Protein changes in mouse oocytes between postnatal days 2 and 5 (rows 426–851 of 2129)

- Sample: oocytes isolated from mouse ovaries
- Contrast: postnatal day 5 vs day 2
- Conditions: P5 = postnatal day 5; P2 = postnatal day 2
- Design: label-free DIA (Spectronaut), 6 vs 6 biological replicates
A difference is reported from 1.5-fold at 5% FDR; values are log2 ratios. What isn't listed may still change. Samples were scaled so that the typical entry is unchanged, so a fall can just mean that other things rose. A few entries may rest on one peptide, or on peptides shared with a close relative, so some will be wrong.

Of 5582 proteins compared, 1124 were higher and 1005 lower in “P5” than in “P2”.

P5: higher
Gene,Log2 fold change,Consistent replicates,q
Pgs1,+2.6,6/6,1e-06
Isyna1,+2.6,5/5,0.02
Aass,+2.6,6/6,3e-06
Bcl7c,+2.6,2/2,0.02
Ddx4,+2.6,6/6,1e-07
Eif4enif1,+2.6,6/6,3e-07
Fbxo42,+2.6,4/4,0.007
Ube2d3,+2.6,6/6,2e-07
Ccdc92,+2.6,3/3,0.007
Slbp,+2.6,6/6,7e-06
Fbxo40,+2.5,6/6,5e-06
Cryl1,+2.5,6/6,3e-06
Ankrd44,+2.5,6/6,0.0002
Esyt1,+2.5,6/6,0.01
Abr,+2.5,6/6,6e-06
Ipcef1,+2.5,4/5,0.02
Map7d1,+2.5,6/6,0.0002
Gsta3,+2.5,5/5,8e-05
Slc25a35,+2.5,5/5,3e-05
Dclk2,+2.5,5/5,7e-05
Zfand5,+2.5,3/3,0.008
Osbpl2,+2.5,4/4,0.01
Hsd17b7,+2.5,6/6,2e-05
Klhl9,+2.5,4/4,0.009
Reep4,+2.4,6/6,0.0002
Cgnl1,+2.4,6/6,0.002
Tars3,+2.4,5/5,0.001
Mfge8,+2.4,3/3,0.007
Mindy3,+2.4,6/6,0.0001
Cpeb1,+2.4,6/6,9e-08
Khdc1c,+2.4,6/6,9e-06
Sirt5,+2.4,6/6,2e-05
Ybx3,+2.4,6/6,2e-07
Hm13,+2.4,6/6,0.0002
Slc11a2,+2.4,6/6,4e-05
Bpgm,+2.4,6/6,1e-06
Gstt2,+2.4,6/6,5e-06
Gpx3,+2.4,5/5,0.0004
Spryd3,+2.3,5/5,0.0009
Fbp1,+2.3,6/6,3e-05
Acp5,+2.3,3/3,0.03
Itpk1,+2.3,6/6,0.001
Hectd1,+2.3,6/6,3e-06
Txndc5,+2.3,6/6,2e-07
Pum1,+2.3,6/6,0.006
Zc3h6,+2.3,2/2,0.03
Acaa1a,+2.3,6/6,6e-06
Xirp2,+2.3,4/4,0.006
Rab32,+2.3,5/5,0.002
Klhl13,+2.3,6/6,9e-06
Papss1,+2.3,4/4,0.03
Hid1,+2.3,6/6,9e-07
Psenen,+2.3,5/5,0.002
Eef2k,+2.3,6/6,3e-06
Atp2c2,+2.3,5/5,0.05
Ada,+2.3,6/6,4e-05
Adss1,+2.3,6/6,5e-07
Jag1,+2.3,6/6,0.0001
Ldhd,+2.3,3/3,0.006
Acot8,+2.3,6/6,2e-05
Pde3a,+2.3,6/6,8e-06
Ogfod3,+2.3,4/4,0.004
Fbxl15,+2.3,6/6,1e-05
Agps,+2.2,6/6,1e-05
Ifit1bl2,+2.2,6/6,8e-05
Tubb2b,+2.2,6/6,0.003
Gulo,+2.2,5/6,0.01
Septin3,+2.2,6/6,0.003
Dynlt3,+2.2,6/6,0.0003
Spag1,+2.2,6/6,0.0002
Tmem41b,+2.2,6/6,2e-06
Fmnl3,+2.2,6/6,1e-07
Ski,+2.2,6/6,8e-07
Tmem243,+2.2,6/6,9e-05
Specc1l,+2.2,6/6,1e-05
Aldh4a1,+2.2,6/6,3e-06
Gfpt1,+2.2,6/6,3e-06
Slc12a9,+2.2,6/6,7e-07
Rbpms2,+2.2,6/6,3e-07
Jpt2,+2.2,6/6,6e-07
Myo10,+2.1,6/6,5e-07
Cul1,+2.1,6/6,1e-06
Usp15,+2.1,6/6,2e-06
Rnf220,+2.1,6/6,1e-05
Rab3il1,+2.1,5/5,0.0002
Gne,+2.1,6/6,0.001
Gmip,+2.1,6/6,0.0002
Zbtb18,+2.1,6/6,0.0005
Elof1,+2.1,5/5,0.04
Stk31,+2.1,6/6,0.003
Lrrfip1,+2.1,6/6,6e-06
Aldoa,+2.1,6/6,3e-07
Cst3,+2.1,6/6,0.0009
Mat1a,+2.1,6/6,0.0001
Tubb6,+2.1,6/6,0.0009
Ssh1,+2.1,6/6,0.003
Nudt5,+2.1,6/6,4e-06
Cd164l2,+2.1,6/6,0.0005
Gda,+2.1,6/6,2e-06
Plk1,+2.1,5/5,0.001
Adss2,+2.1,6/6,4e-07
Slc25a48,+2.1,3/3,0.04
Fermt2,+2.1,6/6,4e-07
Bub1b,+2.1,6/6,0.0001
Comtd1,+2.0,6/6,2e-05
Atg16l1,+2.0,6/6,2e-06
Gapdh,+2.0,6/6,6e-06
Mapre2,+2.0,6/6,3e-05
Nlrp4f,+2.0,6/6,1e-06
Ccdc107,+2.0,4/4,0.002
Zfand3,+2.0,4/4,0.04
Acbd5,+2.0,6/6,0.04
Mki67,+2.0,6/6,1e-05
Heatr6,+2.0,6/6,6e-07
Dhrs1,+2.0,6/6,3e-06
Fdps,+2.0,6/6,0.0002
Golm1,+2.0,6/6,0.0002
Acacb,+2.0,5/5,0.02
Anapc13,+2.0,6/6,0.006
Fam221a,+2.0,6/6,4e-05
Basp1,+2.0,6/6,0.0003
Psen2,+2.0,5/5,0.02
Arg2,+2.0,6/6,0.0002
Pex11b,+2.0,6/6,7e-06
Uxs1,+2.0,6/6,0.0002
Fyb2,+2.0,6/6,0.0003
Tyms,+2.0,6/6,4e-06
Shroom3,+2.0,6/6,0.002
Dnajb1,+2.0,6/6,2e-05
Mapk8ip3,+1.9,6/6,0.0007
Slc45a3,+1.9,3/3,0.007
Mospd1,+1.9,6/6,1e-06
Paip1,+1.9,6/6,1e-05
Lcp1,+1.9,6/6,3e-05
Ppp1r9b,+1.9,6/6,9e-05
Rft1,+1.9,3/3,0.006
Gba2,+1.9,6/6,0.0002
Tubb3,+1.9,6/6,5e-06
Pdia3,+1.9,6/6,1e-07
Elapor2,+1.9,6/6,2e-05
Gnpat,+1.9,6/6,9e-05
Traf7,+1.9,6/6,0.04
Fbxo38,+1.9,6/6,5e-07
Klc2,+1.9,6/6,0.005
Wwc2,+1.9,6/6,2e-06
Elmod2,+1.9,6/6,2e-07
Pik3r1,+1.9,6/6,7e-06
Nexn,+1.9,6/6,1e-06
Ilrun,+1.9,5/5,0.02
Tbc1d8,+1.9,6/6,0.0002
Esyt3,+1.9,6/6,0.005
Parp4,+1.9,6/6,4e-06
Myo18a,+1.9,6/6,3e-05
Rac3,+1.9,6/6,0.0004
Rufy1,+1.9,6/6,6e-06
Notch2,+1.9,4/4,0.04
Mast2,+1.9,4/4,0.02
Nkiras1,+1.9,5/5,0.02
Mea1,+1.9,6/6,2e-05
Hsp90b1,+1.9,6/6,2e-07
Pdlim7,+1.8,6/6,1e-05
Cnn3,+1.8,6/6,0.0006
Rhpn2,+1.8,6/6,2e-06
Mthfd2,+1.8,5/5,0.03
Uchl1,+1.8,6/6,8e-07
Pycr3,+1.8,6/6,6e-06
Dynll2,+1.8,6/6,1e-05
Tubb2a,+1.8,6/6,2e-06
Cdh3,+1.8,4/4,0.0009
Dnaja1,+1.8,6/6,5e-07
Cyp46a1,+1.8,6/6,2e-06
Fbxw19,+1.8,5/5,0.02
Pex1,+1.8,6/6,7e-05
Ube2h,+1.8,6/6,7e-06
Taf9b,+1.8,4/4,0.02
Rab4a,+1.8,6/6,5e-06
Bnc1,+1.8,6/6,0.0007
Mlf2,+1.8,6/6,6e-06
Pi4k2a,+1.8,6/6,4e-06
Pex14,+1.8,6/6,6e-05
Pls1,+1.8,6/6,8e-07
Nudc,+1.8,6/6,1e-06
Ddhd1,+1.8,6/6,5e-05
Arpc1b,+1.8,6/6,9e-05
Tnks1bp1,+1.8,6/6,1e-06
Atp6v0a2,+1.8,6/6,0.0002
Gnai1,+1.8,6/6,0.01
Nos1,+1.8,6/6,0.0001
Akap12,+1.8,6/6,3e-06
Wnk2,+1.8,6/6,8e-07
Rrm2b,+1.8,6/6,6e-05
Map3k20,+1.7,6/6,0.0005
Brca1,+1.7,5/5,0.003
Mprip,+1.7,6/6,0.0005
Klhl22,+1.7,6/6,0.002
Scp2,+1.7,6/6,6e-06
Cass4,+1.7,3/3,0.04
Arfgef3,+1.7,6/6,0.001
Ube2q2,+1.7,6/6,0.0005
Il1rap,+1.7,6/6,0.0003
Ceacam20,+1.7,4/4,0.006
Hdlbp,+1.7,6/6,1e-07
Yap1,+1.7,6/6,3e-05
Pxdn,+1.7,6/6,7e-05
Acsl4,+1.7,6/6,6e-06
Tusc3,+1.7,6/6,6e-05
Atg5,+1.7,6/6,2e-06
Hsp90aa1,+1.7,6/6,6e-07
Fsd1,+1.7,6/6,0.002
Flna,+1.7,6/6,3e-05
Gk,+1.7,6/6,7e-06
Abcd1,+1.7,6/6,4e-05
Pfkfb3,+1.7,5/5,0.003

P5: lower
Gene,Log2 fold change,Consistent replicates,q
Bax,-1.6,6/6,2e-05
Mdp1,-1.6,6/6,0.001
Champ1,-1.6,6/6,0.004
Ddah1,-1.6,6/6,4e-05
Rtn4ip1,-1.6,6/6,0.0003
Rpl7l1,-1.6,6/6,0.005
Bcs1l,-1.6,6/6,0.002
Galnt2,-1.6,6/6,4e-05
Q3U6N9,-1.6,4/4,0.006
Cirbp,-1.6,6/6,2e-05
Aprt,-1.6,6/6,0.0003
Snx6,-1.6,6/6,2e-06
Armt1,-1.6,6/6,0.03
Sdhd,-1.6,6/6,0.001
Utp15,-1.6,6/6,0.005
Lyplal1,-1.6,6/6,0.002
Ttc17,-1.5,3/3,0.04
Polr3f,-1.5,5/5,0.004
Gpn3,-1.5,4/4,0.03
Them4,-1.5,6/6,0.003
Bckdha,-1.5,6/6,0.001
Lyar,-1.5,6/6,7e-05
Tbl1xr1,-1.5,4/4,0.005
Casp2,-1.5,6/6,0.0003
Mtpap,-1.5,5/5,0.005
Amot,-1.5,5/5,0.03
Ppa2,-1.5,6/6,2e-05
Ddx18,-1.5,6/6,0.005
Ints10,-1.5,4/4,0.006
Pogz,-1.5,6/6,0.0008
Gtf2h2,-1.5,6/6,4e-05
Dnajc19,-1.5,6/6,0.001
R3hdm4,-1.5,3/3,0.04
Poldip3,-1.5,6/6,0.002
Adgrg1,-1.5,4/4,0.04
Hmga1,-1.5,6/6,7e-06
Dbr1,-1.5,5/6,0.01
Prep,-1.5,6/6,8e-05
Nop58,-1.5,6/6,4e-06
Ppfibp2,-1.5,6/6,0.0003
Amt,-1.5,6/6,5e-05
Dkc1,-1.5,6/6,2e-06
Cyrib,-1.5,6/6,4e-06
Cfap20,-1.5,6/6,0.003
Ndufab1,-1.5,6/6,0.04
Coq6,-1.5,6/6,1e-05
Slc4a1ap,-1.5,6/6,0.0005
Sugp1,-1.5,6/6,2e-05
Med8,-1.5,5/5,0.005
Nol10,-1.5,5/5,0.04
Mrrf,-1.5,6/6,2e-05
Znf622,-1.5,6/6,0.002
Vrk3,-1.5,5/6,0.04
Cetn3,-1.5,6/6,0.008
Shmt1,-1.5,6/6,5e-05
Dcps,-1.5,6/6,4e-06
Zdhhc13,-1.5,6/6,0.0001
Ehmt1,-1.4,4/4,0.04
Hnrnpr,-1.4,6/6,2e-06
Ints11,-1.4,5/5,0.04
Gm45194,-1.4,2/2,0.05
Alkbh6,-1.4,5/5,0.03
Ube4b,-1.4,6/6,1e-05
Dis3,-1.4,6/6,0.005
Cyria,-1.4,6/6,0.0009
Camk2b,-1.4,5/5,0.003
Mgmt,-1.4,6/6,0.0001
Mien1,-1.4,6/6,0.0003
Mecp2,-1.4,6/6,0.004
Kyat3,-1.4,6/6,3e-06
Nol6,-1.4,6/6,0.009
Exosc1,-1.4,6/6,0.0002
Spa17,-1.4,6/6,0.002
Chlsn,-1.4,5/6,0.03
Exosc4,-1.4,6/6,4e-05
Hspa14,-1.4,6/6,4e-06
Exosc5,-1.4,6/6,0.0001
Nsun6,-1.4,6/6,0.002
Orc5,-1.4,6/6,0.001
Ndrg3,-1.4,4/4,0.04
Nup88,-1.4,6/6,0.0008
Nmt2,-1.4,6/6,0.02
Tktl1,-1.4,6/6,0.03
Raph1,-1.4,6/6,0.003
Ints7,-1.4,6/6,0.007
Zfp2,-1.4,6/6,0.001
Cdkn1b,-1.4,6/6,2e-05
Rbmx2,-1.4,6/6,0.01
Numb,-1.4,4/4,0.02
Fdx2,-1.4,3/3,0.03
Gar1,-1.4,6/6,5e-05
Slc35e1,-1.4,5/6,0.02
Mre11,-1.4,6/6,5e-06
Orc1,-1.4,6/6,0.001
Cnnm4,-1.4,6/6,2e-05
Smc1b,-1.4,4/4,0.04
Pef1,-1.4,6/6,0.02
Dhrsx,-1.4,6/6,0.01
Ptges2,-1.4,6/6,5e-05
H2ac20/Hist2h2aa1,-1.4,6/6,0.0006
Lyrm1,-1.4,4/4,0.02
Atrip,-1.4,5/6,0.02
Coq9,-1.4,6/6,2e-05
Tbl2,-1.4,6/6,6e-05
Tbc1d23,-1.4,6/6,0.005
Psmg2,-1.4,6/6,7e-06
Utp3,-1.3,6/6,0.02
Wdhd1,-1.3,6/6,0.002
Pfas,-1.3,6/6,6e-06
Bckdhb,-1.3,6/6,3e-05
Ddx17,-1.3,6/6,0.007
Exosc10,-1.3,6/6,0.001
Nop56,-1.3,6/6,5e-06
Tmsb15b2,-1.3,5/6,0.02
Parn,-1.3,6/6,0.005
Qrsl1,-1.3,5/6,0.04
Brd4,-1.3,6/6,0.004
Taco1,-1.3,6/6,0.0003
Tkfc,-1.3,6/6,0.0006
Acadvl,-1.3,6/6,2e-06
Pin1,-1.3,6/6,7e-05
Pbrm1,-1.3,5/5,0.04
Eya3,-1.3,6/6,0.0009
Hmgb3,-1.3,6/6,0.03
Coa6,-1.3,6/6,5e-05
Scml2,-1.3,6/6,0.04
Ppig,-1.3,6/6,0.0001
Rcc1,-1.3,5/6,0.04
Cbr4,-1.3,6/6,3e-05
Rdh13,-1.3,5/5,0.05
Cops7b,-1.3,6/6,0.0001
Fkbpl,-1.3,6/6,0.009
Ctdp1,-1.3,6/6,0.0004
Topbp1,-1.3,6/6,0.008
Isca2,-1.3,6/6,0.01
Agap1,-1.3,5/6,0.02
Chd1l,-1.3,6/6,5e-05
Gtf2i,-1.3,4/4,0.02
Ppp1r12b,-1.3,6/6,0.006
Zwint,-1.3,4/4,0.009
Pcm1,-1.3,6/6,2e-05
Med9,-1.3,6/6,0.001
Nifk,-1.3,6/6,0.0009
Aplf,-1.3,6/6,2e-05
Pde6d,-1.3,6/6,0.0004
Dnajc2,-1.3,6/6,6e-05
Thumpd3,-1.3,6/6,8e-05
Cox20,-1.3,2/2,0.04
Pcbd2,-1.3,6/6,0.0002
Tsnax,-1.3,6/6,0.0005
Pum3,-1.3,6/6,0.03
Rida,-1.3,4/4,0.05
Tmem87b,-1.3,5/6,0.04
Trmt11,-1.3,6/6,0.0004
Faf2,-1.3,6/6,1e-05
Mettl1,-1.3,6/6,0.0009
Gpatch8,-1.3,6/6,0.02
Coq8a,-1.3,5/5,0.04
Jarid2,-1.3,5/6,0.03
Snu13,-1.2,6/6,1e-05
Tspan3,-1.2,2/2,0.007
Prrc1,-1.2,5/6,0.02
Lias,-1.2,6/6,0.005
Adissp,-1.2,5/5,0.03
Prpf31,-1.2,6/6,2e-05
Atg4b,-1.2,6/6,0.0007
Sumf2,-1.2,6/6,0.007
Ercc2,-1.2,6/6,0.01
Slc35a2,-1.2,6/6,0.003
Sf3a3,-1.2,6/6,6e-06
Zng1,-1.2,5/6,0.03
Umps,-1.2,6/6,2e-05
Ctag2l1,-1.2,5/5,0.006
Hmgb2,-1.2,6/6,0.0001
Pten,-1.2,5/6,0.05
Rrp9,-1.2,6/6,0.004
Exosc8,-1.2,6/6,0.0001
Npm1,-1.2,6/6,2e-06
Supt5h,-1.2,6/6,8e-06
Hibch,-1.2,6/6,0.001
Frg1,-1.2,6/6,0.001
Scrib,-1.2,6/6,0.0004
Riox2,-1.2,6/6,0.01
Gstz1,-1.2,6/6,0.0001
Dph6,-1.2,5/5,0.007
Cep72,-1.2,6/6,0.01
Numa1,-1.2,6/6,0.003
Ccdc61,-1.2,6/6,0.0008
Dtd2,-1.2,6/6,0.0008
Tlk1,-1.2,5/6,0.04
Rps27l,-1.2,6/6,5e-05
Cyb5d2,-1.2,5/5,0.02
Map2,-1.2,3/3,0.02
Fbl,-1.2,6/6,1e-06
Sumo3,-1.2,6/6,3e-06
Nolc1,-1.2,6/6,1e-05
Exosc6,-1.2,6/6,2e-05
Gucy2e,-1.2,4/4,0.03
Hdgf,-1.2,6/6,1e-05
Lig3,-1.2,6/6,2e-05
Vps25,-1.2,6/6,0.009
Cdk9,-1.2,6/6,0.0005
Bysl,-1.2,5/6,0.03
Borcs7,-1.2,4/4,0.0008
Nup210,-1.2,5/6,0.04
Nop10,-1.2,5/6,0.03
Prpf38b,-1.2,6/6,9e-05
Commd3,-1.2,6/6,0.0003
Engase,-1.2,6/6,0.01
Spryd4,-1.2,6/6,0.02
Sf3a1,-1.2,6/6,3e-06
Triap1,-1.2,6/6,0.0005
Hemk2,-1.2,4/4,0.04